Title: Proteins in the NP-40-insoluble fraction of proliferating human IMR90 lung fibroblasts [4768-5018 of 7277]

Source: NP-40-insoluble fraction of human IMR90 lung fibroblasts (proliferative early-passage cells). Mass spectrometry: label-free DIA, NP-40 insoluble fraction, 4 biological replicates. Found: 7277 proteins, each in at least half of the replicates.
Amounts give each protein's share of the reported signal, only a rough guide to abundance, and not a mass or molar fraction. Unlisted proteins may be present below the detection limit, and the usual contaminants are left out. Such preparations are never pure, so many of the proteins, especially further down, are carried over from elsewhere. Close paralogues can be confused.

HMGA2: 21 ppm; DGLUCY: 21 ppm, known location: mitochondrion; USP22: 21 ppm, known location: nucleus and cytoplasm; SARDH: 21 ppm, known location: mitochondrion; SORBS3: 21 ppm, known location: cell junction and cytoplasm; CCDC51: 21 ppm, known location: mitochondrion; TAF6L: 21 ppm, known location: nucleus; NIT2: 21 ppm, known location: cytoplasm; GALNS: 21 ppm, known location: lysosome; PMS1: 21 ppm, known location: nucleus.
SSX2IP: 21 ppm, known location: cell junction and adherens junction; PREP: 21 ppm, known location: cytoplasm; FHIP2B: 21 ppm; PNPLA8: 21 ppm, known location: endoplasmic reticulum and mitochondrion; CTTNBP2NL: 21 ppm, known location: cell projection and lamellipodium; RTF1: 21 ppm, known location: nucleus and nucleoplasm; XYLT1: 21 ppm, known location: Golgi and secreted; NRBP2: 21 ppm, known location: cytoplasm; COL2A1: 21 ppm, known location: secreted and extracellular space; ERMP1: 21 ppm, known location: endoplasmic reticulum.
PHKA2: 21 ppm, known location: cell membrane; DOT1L: 21 ppm, known location: nucleus; CTSC: 21 ppm, known location: lysosome; PDRG1: 21 ppm, known location: cytoplasm; THG1L: 21 ppm, known location: cytoplasm and mitochondrion; GEM: 21 ppm, known location: cell membrane; MTG2: 21 ppm, known location: mitochondrion; SUZ12: 21 ppm, known location: nucleus; PIKFYVE: 21 ppm, known location: endosome membrane and early endosome membrane; MED22: 21 ppm, known location: nucleus.
CCNB1: 21 ppm, known location: cytoplasm and nucleus; POLRMT: 20 ppm, known location: mitochondrion; PACS1: 20 ppm, known location: Golgi; TMEM237: 20 ppm, known location: membrane and cell projection; OSBPL2: 20 ppm, known location: cytoplasm and cytosol; PVR: 20 ppm; DDX19B: 20 ppm, known location: cytoplasm and nucleus; DPF3: 20 ppm, known location: nucleus; FAM177A1: 20 ppm; OSBPL11: 20 ppm, known location: late endosome membrane and Golgi.
PRMT9: 20 ppm, known location: cytoplasm; RNF141: 20 ppm, known location: membrane; SLMAP: 20 ppm, known location: cell membrane and sarcolemma; C19orf47: 20 ppm; UEVLD: 20 ppm; CLIP4: 20 ppm; TMEM181: 20 ppm, known location: membrane; ZNF277: 20 ppm, known location: nucleus; MCUB: 20 ppm, known location: mitochondrion; TASOR: 20 ppm, known location: nucleus and chromosome.
ASTE1: 20 ppm; VAMP3: 20 ppm, known location: early endosome membrane and recycling endosome membrane; IFRD2: 20 ppm; PALS2: 20 ppm, known location: membrane; TTC39C: 20 ppm; WDR91: 20 ppm, known location: early endosome membrane and late endosome membrane; PLPBP: 20 ppm; BBS7: 20 ppm, known location: cell projection and cilium membrane; NEFM: 20 ppm, known location: cytoplasm and cytoskeleton; HSPA1L: 20 ppm.
GSTCD: 20 ppm, known location: cytoplasm; PPP1R7: 20 ppm, known location: nucleus; SIPA1: 20 ppm, known location: nucleus and cytoplasm; CCDC71: 20 ppm; MPDZ: 20 ppm, known location: cell membrane and apical cell membrane; ABCA1: 20 ppm; CASP4: 20 ppm, known location: cytoplasm and cytosol; SCAF11: 20 ppm, known location: nucleus; ANKRD50: 20 ppm, known location: endosome; KCTD10: 20 ppm, known location: nucleus.
SUPT5H: 20 ppm, known location: nucleus; CHMP5: 20 ppm, known location: cytoplasm and cytosol; RABIF: 20 ppm; DUSP10: 20 ppm, known location: cytoplasm and nucleus; C6orf120: 20 ppm, known location: secreted; COMMD1: 20 ppm, known location: nucleus and cytoplasm; ERBB2: 20 ppm, known location: cell membrane and cell projection; SYNGR1: 20 ppm, known location: cytoplasmic vesicle and secretory vesicle; SUDS3: 20 ppm, known location: nucleus; BACE2: 20 ppm, known location: cell membrane and Golgi.
EXOG: 20 ppm, known location: mitochondrion; ELP5: 20 ppm, known location: nucleus and cytoplasm; TREX1: 20 ppm, known location: nucleus and cytoplasm; SCAMP1: 20 ppm, known location: Golgi and recycling endosome membrane; GPN1: 20 ppm, known location: cytoplasm and nucleus; MARK4: 20 ppm, known location: cytoplasm and cytoskeleton; HAUS8: 20 ppm, known location: cytoplasm and cytoskeleton; LZTS1: 20 ppm, known location: cytoplasm and cell membrane; NHEJ1: 20 ppm, known location: nucleus and chromosome; ABCB6: 20 ppm, known location: cell membrane and mitochondrion.
ZCCHC8: 20 ppm, known location: nucleus and nucleoplasm; WDR24: 20 ppm, known location: lysosome; MTMR2: 20 ppm, known location: cytoplasm and early endosome membrane; SMAP2: 20 ppm, known location: cytoplasm; ACVR2A: 20 ppm, known location: cell membrane; HLTF: 20 ppm, known location: cytoplasm and nucleus; IRF2BPL: 20 ppm, known location: nucleus; ARHGAP12: 20 ppm; COL8A1: 20 ppm, known location: secreted and extracellular space; ORC4: 20 ppm, known location: nucleus.
GATAD1: 20 ppm, known location: nucleus; DPY19L4: 20 ppm, known location: membrane; ACAP3: 20 ppm; B4GALT3: 20 ppm, known location: Golgi; ATF6B: 20 ppm, known location: endoplasmic reticulum and nucleus; CHORDC1: 19 ppm; RNF113A: 19 ppm, known location: nucleus; TP53BP2: 19 ppm, known location: cytoplasm and perinuclear region; MUL1: 19 ppm, known location: mitochondrion and peroxisome; B4GALT1: 19 ppm, known location: Golgi and cell membrane.
POC1A: 19 ppm, known location: cytoplasm and cytoskeleton; ADAM17: 19 ppm, known location: cell membrane; TRIM65: 19 ppm, known location: cytoplasm; UBE2K: 19 ppm, known location: cytoplasm; COMMD10: 19 ppm, known location: cytoplasm and nucleus; CASP3: 19 ppm, known location: cytoplasm; ZC3H4: 19 ppm, known location: chromosome; ZPR1: 19 ppm, known location: nucleus and nucleolus; PLSCR1: 19 ppm, known location: cell membrane and nucleus; SYNPO: 19 ppm, known location: cytoplasm and cytoskeleton.
DYRK1A: 19 ppm, known location: nucleus; ZNF574: 19 ppm, known location: nucleus; PEX1: 19 ppm, known location: cytoplasm and cytosol; ANKRD17: 19 ppm, known location: cytoplasm and nucleus; DIS3L2: 19 ppm, known location: cytoplasm and p-body; PLXNA1: 19 ppm, known location: cell membrane; SNF8: 19 ppm, known location: cytoplasm and endosome membrane; ATP11A: 19 ppm, known location: cell membrane and early endosome; SLC16A7: 19 ppm, known location: cell membrane and basolateral cell membrane; SPIRE1: 19 ppm, known location: cytoplasm and cytoskeleton.
KLHL25: 19 ppm; DNAJC19: 19 ppm, known location: mitochondrion; TECPR2: 19 ppm; PEAK1: 19 ppm, known location: cytoplasm and cytoskeleton; APTX: 19 ppm, known location: nucleus and nucleoplasm; DTL: 19 ppm, known location: nucleus and cytoplasm; CEP44: 19 ppm, known location: cytoplasm and cytoskeleton; ERO1A: 19 ppm, known location: endoplasmic reticulum and Golgi; L3MBTL2: 19 ppm, known location: nucleus; GPATCH1: 19 ppm.
ECI1: 19 ppm, known location: mitochondrion; NR2F6: 19 ppm, known location: nucleus; ZNF414: 19 ppm, known location: nucleus; BPTF: 19 ppm, known location: cytoplasm and nucleus; FBH1: 19 ppm, known location: nucleus and chromosome; HERC2: 19 ppm, known location: cytoplasm and cytoskeleton; VRK1: 19 ppm, known location: nucleus and cytoplasm; PHYH: 19 ppm, known location: peroxisome; ALG13: 19 ppm, known location: endoplasmic reticulum; PLEKHJ1: 19 ppm.
PDE4DIP: 19 ppm, known location: Golgi and cytoplasm; SCLT1: 19 ppm, known location: cytoplasm and cytoskeleton; VPS13A: 19 ppm, known location: mitochondrion and endoplasmic reticulum; PAMR1: 19 ppm, known location: secreted; TAF12: 19 ppm, known location: nucleus; PHAF1: 19 ppm, known location: cytoplasm and preautophagosomal structure; PIGG: 19 ppm, known location: endoplasmic reticulum; RAD54L2: 19 ppm, known location: nucleus; MED18: 19 ppm, known location: nucleus; ROR1: 19 ppm, known location: membrane and cell projection.
TMEM98: 19 ppm, known location: cell membrane and secreted; GPATCH11: 19 ppm, known location: chromosome and centromere; PLEKHM2: 19 ppm, known location: cytoplasm and lysosome; CCNG1: 19 ppm, known location: nucleus; R3HCC1L: 19 ppm; DOCK6: 19 ppm, known location: cytoplasm and perinuclear region; ARV1: 19 ppm, known location: endoplasmic reticulum; ECT2: 19 ppm, known location: nucleus and cytoplasm; SLC7A2: 19 ppm, known location: cell membrane; WDR44: 19 ppm, known location: cytoplasm and cytosol.
SERPINB9: 19 ppm, known location: cytoplasm; TAPT1: 19 ppm, known location: cytoplasm and cytoskeleton; HS6ST1: 19 ppm, known location: membrane; ZKSCAN1: 19 ppm, known location: nucleus; AMIGO2: 19 ppm, known location: cell membrane and nucleus; PRKAB2: 19 ppm; SETX: 19 ppm, known location: nucleus and nucleoplasm; DCLK2: 19 ppm, known location: cytoplasm and cytoskeleton; SMC6: 19 ppm, known location: nucleus and chromosome; TBC1D5: 19 ppm, known location: endosome membrane and cytoplasmic vesicle.
POLE: 19 ppm, known location: nucleus; DCAF1: 19 ppm, known location: cytoplasm and nucleus; RPRD2: 19 ppm; RHBDF1: 19 ppm, known location: endoplasmic reticulum and Golgi; HEATR5B: 19 ppm, known location: cytoplasm and perinuclear region; PRKACA: 19 ppm, known location: cytoplasm and cell membrane; MAN2B2: 19 ppm, known location: secreted; RNF34: 19 ppm, known location: cell membrane and endomembrane system; ANAPC5: 19 ppm, known location: nucleus and cytoplasm; FAM8A1: 19 ppm, known location: membrane.
PARP2: 19 ppm, known location: nucleus and chromosome; HAUS4: 19 ppm, known location: cytoplasm and cytoskeleton; PLBD2: 19 ppm, known location: lysosome; NME6: 19 ppm; SAP30BP: 19 ppm, known location: nucleus; MAP4K3: 19 ppm; NCCRP1: 19 ppm, known location: cytoplasm; SDHC: 19 ppm, known location: mitochondrion; KBTBD2: 19 ppm; SUGP1: 19 ppm, known location: nucleus.
SLC4A1AP: 18 ppm, known location: nucleus and cytoplasm; IGSF8: 18 ppm, known location: cell membrane; MARK3: 18 ppm, known location: cell membrane and cell projection; INCENP: 18 ppm, known location: nucleus and chromosome; FBXW2: 18 ppm; CHTF18: 18 ppm, known location: nucleus; RGS12: 18 ppm, known location: nucleus and cytoplasm; BRPF1: 18 ppm, known location: nucleus and chromosome; PRKACB: 18 ppm, known location: cytoplasm and cell membrane; PDE6D: 18 ppm, known location: cytoplasm and cytosol.
ERAP1: 18 ppm, known location: endoplasmic reticulum; EIF2B2: 18 ppm, known location: cytoplasm and cytosol; HELZ: 18 ppm, known location: nucleus; LGALS7: 18 ppm, known location: cytoplasm and nucleus; KDM4B: 18 ppm, known location: nucleus; ATF6: 18 ppm; SLC35A4: 18 ppm, known location: mitochondrion; SGTA: 18 ppm, known location: cytoplasm and nucleus; BCKDHA: 18 ppm, known location: mitochondrion; HEATR5A: 18 ppm.
SYTL4: 18 ppm, known location: membrane and cell membrane; LRRC8D: 18 ppm, known location: cell membrane and endoplasmic reticulum; SNX29: 18 ppm; CHD8: 18 ppm, known location: nucleus; RNF123: 18 ppm, known location: cytoplasm; IFIT2: 18 ppm, known location: cytoplasm and endoplasmic reticulum; KCNN2: 18 ppm; BRPF3: 18 ppm, known location: nucleus; BNIP3L: 18 ppm, known location: nucleus and endoplasmic reticulum; CRKL: 18 ppm.
PLIN2: 18 ppm, known location: membrane and lipid droplet; SAMD4B: 18 ppm, known location: cytoplasm and nucleus; KCTD20: 18 ppm, known location: cytoplasm; JOSD1: 18 ppm, known location: cell membrane and cytoplasm; SMURF1: 18 ppm, known location: cytoplasm and cell membrane; MED4: 18 ppm, known location: nucleus; ELOA: 18 ppm, known location: nucleus; GRK6: 18 ppm, known location: membrane; METTL8: 18 ppm; PLEKHM1: 18 ppm, known location: autolysosome membrane and endosome membrane.
CEP290: 18 ppm, known location: cytoplasm and cytoskeleton; SIPA1L1: 18 ppm, known location: cytoplasm and cytoskeleton; EP400: 18 ppm, known location: nucleus; LRCH2: 18 ppm; NLN: 18 ppm, known location: mitochondrion and cytoplasm; SYTL2: 18 ppm; MINPP1: 18 ppm, known location: endoplasmic reticulum and secreted; KDM1B: 18 ppm, known location: nucleus and chromosome; TAOK2: 18 ppm, known location: cytoplasmic vesicle membrane and cytoplasm; BUB1: 18 ppm, known location: nucleus and chromosome.
ARVCF: 18 ppm, known location: cell junction and adherens junction.